Prkar1a cAMP-dependent protein kinase type I-alpha regulatory subunit, Rattus norvegicus

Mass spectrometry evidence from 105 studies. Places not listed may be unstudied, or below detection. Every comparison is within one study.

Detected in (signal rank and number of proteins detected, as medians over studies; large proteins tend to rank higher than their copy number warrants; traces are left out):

• INS-1E cells	no. 170 of 6300 (2 studies, 110 to 240)
• INS-1 832/13 cells	no. 150 of 3200 (1 study)
• INS-1 cells	no. 220 of 5000 (1 study)
• cardiomyocytes	no. 250 of 3500 (4 studies, 180 to 300)
• left ventricle	no. 310 of 5400 (1 study)
• right ventricle	no. 290 of 3200 (2 studies, 270 to 310)
• astrocytes	no. 320 of 3700 (1 study)
• heart ventricle	no. 250 of 2100 (1 study)
• right atrium	no. 420 of 5700 (1 study)
• left atrium	no. 430 of 5600 (1 study)
• heart left ventricle	no. 340 of 3300 (5 studies, 300 to 430)
• cerebellar white matter	no. 430 of 4900 (1 study)
• primitive heart tube	no. 530 of 7100 (1 study)
• spermatids	no. 460 of 4200 (1 study)
• heart	no. 350 of 2100 (14 studies, middle half 310 to 360)
• testis	no. 440 of 3000 (4 studies, 420 to 640)
• Sertoli cells	no. 530 of 4400 (1 study)
• atrial cardiomyocytes	no. 540 of 4400 (1 study)
• cerebellum molecular layer	no. 620 of 5100 (1 study)
• cardiac fibroblasts	no. 460 of 2800 (1 study)
• lateral septum	no. 540 of 3800 (1 study)
• spermatocytes	no. 590 of 4300 (1 study)
• neurointermediate lobe of pituitary	no. 770 of 7400 (2 studies, 320 to 1200)
• medial prefrontal cortex	no. 600 of 4500 (1 study)
• lung	no. 650 of 5100 (3 studies, 440 to 660)
• bone marrow mesenchymal stromal cells	no. 820 of 7300 (1 study)
• heart primordium	no. 830 of 7200 (1 study)
• thymus	no. 640 of 3800 (1 study)
• neocortex	no. 640 of 3300 (1 study)
• skeletal muscle	no. 570 of 2600 (2 studies, 500 to 640)
• muscle	no. 450 of 1400 (1 study)
• nucleus accumbens	no. 920 of 5900 (2 studies, 300 to 1500)
• spinal cord	no. 890 of 5500 (4 studies, 610 to 1600)
• hippocampus	no. 800 of 4400 (9 studies, middle half 770 to 960)
• visual cortex	no. 530 of 1900 (1 study)
• trigeminal ganglion	no. 850 of 4800 (1 study)
• spleen	no. 660 of 2600 (1 study)
• oligodendrocyte precursor cells	no. 760 of 3400 (1 study)
• medial amygdala	no. 890 of 4500 (1 study)
• frontal cortex	no. 1000 of 5800 (2 studies, 500 to 1600)
• ovary	no. 690 of 2400 (1 study)
• cultured neuronal cells	no. 1200 of 6300 (1 study)
• submandibular gland	no. 1000 of 4700 (1 study)
• tibialis anterior muscle	no. 380 of 640 (1 study)
• kidney tubules	no. 1200 of 5900 (1 study)
• C6 cells	no. 500 of 1100 (2 studies, 480 to 520)
• cardiomyocyte-neuron co-culture	no. 810 of 2500 (1 study)
• cochlea	no. 750 of 2000 (1 study)
• kidney	no. 1100 of 4000 (6 studies, 830 to 1600)
• brain	no. 970 of 3200 (9 studies, middle half 810 to 1100)
• plantaris muscle	no. 570 of 1100 (1 study)
• RCS cells	no. 1000 of 3400 (1 study)
• NR8383 cells	no. 1400 of 6000 (1 study)
• glomerulus	no. 1500 of 6200 (1 study)
• PC12 cells	no. 1200 of 3600 (3 studies, 710 to 1200)
• spinal dorsal horn	no. 850 of 1700 (1 study)
• liver	no. 1200 of 3300 (13 studies, middle half 1000 to 1500)
• primary hepatocytes	no. 1000 of 2200 (1 study)
• colon	no. 960 of 1800 (1 study)
• cortical neurons	no. 1600 of 4700 (1 study)
• cerebral cortex	no. 1600 of 3900 (1 study)
• urine	no. 1200 of 1900 (1 study)
• R28 cells	no. 1900 of 4200 (1 study)

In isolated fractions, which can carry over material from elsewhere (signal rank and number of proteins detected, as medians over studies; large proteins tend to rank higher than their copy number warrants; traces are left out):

• INS-1E cells, nucleus	no. 170 of 9300 (1 study)
• INS-1E cells, membranes	no. 210 of 9300 (1 study)
• INS-1E cells, cytoplasm	no. 190 of 6800 (1 study)
• spermatids, manchette	no. 220 of 1700 (1 study)
• heart, mitochondria	no. 240 of 790 (1 study)
• cultured neuronal cells, culture medium	no. 550 of 2900 (1 study)
• frontal cortex, synaptosomes	no. 1300 of 6700 (1 study)

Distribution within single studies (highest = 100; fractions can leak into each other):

• right ventricle 100, left ventricle 93, right atrium 56, left atrium 50
• heart 100, testis 70, skeletal muscle 55, lung 37, down to kidney 21
• testis 100, skeletal muscle 62, lung 59, kidney 40
• tumor cell spheroids 100, angiotumoroids 44, microvascular fragment spheroids 36
• fractions of INS-1E cells: nucleus 100, cytoplasm 66, membranes 48, whole 39

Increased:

• Staufen2 knockdown vs control shRNA [cultured cortical neurons of rat]: 1.9× (n=4)
• 1 day of differentiation vs undifferentiated myoblasts [membrane-enriched fraction of rat L6 myoblast cell line differentiated into myotubes]: 1.4× (n=3)
• 3 days of differentiation vs undifferentiated myoblasts [membrane-enriched fraction of rat L6 myoblast cell line differentiated into myotubes]: 1.7× (n=3)
• 7-day myotubes vs undifferentiated myoblasts [membrane-enriched fraction of rat L6 myoblast cell line differentiated into myotubes]: 2.8× (n=3)
• pregnancy (day 18 of gestation) vs non-pregnant [liver of adult female Wistar rats]: 1.6× (n=7)
• ATG5 knockout vs wild type [rat PC12 cells (total cell lysate)]: 3.1× (n=3)

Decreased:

• angiotumoroid (tumor cells plus microvascular fragments) vs tumor cell spheroid [angiotumoroids of primary rat breast tumor cells co-cultured with adipose-derived microvascular fragments in low-attachment culture vs spheroids of primary rat breast tumor cells grown in low-attachment culture]: 2.2× (n=4)
• Tbx18 transduction vs GFP transduction [neonatal rat ventricular myocytes in culture]: 1.4× (n=5)

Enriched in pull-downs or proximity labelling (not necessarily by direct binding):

• biotinylated (+H2O2) vs non-activated (-H2O2) Cavβ2b-APEX2 pull-down [streptavidin pull-downs from adult rat cardiomyocytes expressing Cavβ2b-V5-APEX2, treated with biotin-phenol]: quantified only in with H2O2 (n=3)

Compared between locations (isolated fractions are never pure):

• brain vs liver [Rattus norvegicus]: 1.6× higher (n=3)
• cardiac fibroblasts vs cardiomyocytes [Rattus norvegicus]: 2.1× lower (n=3)
• nucleus vs total lysate [Rattus norvegicus INS-1E cells]: 2.4× higher (n=3)
• tubules vs glomeruli, after ex vivo perifusion [Rattus norvegicus]: 1.6× higher (n=3)
• left atrium vs left ventricle [heart tissue of rats]: 1.9× lower (n=3)
• skeletal muscle vs liver, both fresh frozen [Rattus norvegicus]: 2.4× higher (n=4)
• right atrium vs right ventricle [heart tissue of rats]: 1.8× lower (n=3)
• leg muscle vs kidney [Rattus norvegicus]: 1.7× higher (n=4)
• testis vs liver, both fresh frozen [Rattus norvegicus]: 3× higher (n=4)
• testis vs kidney [Rattus norvegicus]: 2.6× higher (n=4)
• testis vs liver [Rattus norvegicus]: 2.2× higher (n=3)

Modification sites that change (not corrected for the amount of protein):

• S77 phosphorylation (P09456): thapsigargin vs untreated [differentiated rat L6 myotubes]: 2.4× higher (n=4)